I79_000157 HECT-type E3 ubiquitin transferase, Cricetulus griseus

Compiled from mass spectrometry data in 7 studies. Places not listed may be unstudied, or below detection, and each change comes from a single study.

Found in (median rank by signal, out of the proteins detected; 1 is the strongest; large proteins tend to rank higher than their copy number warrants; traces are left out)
  CHO-K1 cells; rank 250 of 3000 (5 studies, 160 to 300)
  V79 cells; rank 300 of 2200 (1 study)
  CHO-K1GS cells; rank 720 of 4700 (1 study)

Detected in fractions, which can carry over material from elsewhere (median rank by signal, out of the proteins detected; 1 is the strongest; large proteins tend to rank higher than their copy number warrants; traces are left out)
  CHO cells, subcellular fractions pooled; rank 820 of 4600 (1 study)

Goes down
  stationary phase (168 h) vs exponential growth phase (96 h) — non-antibody-producing CHO-K1GS cells grown in shake-flask culture — 1.7-fold (n=4)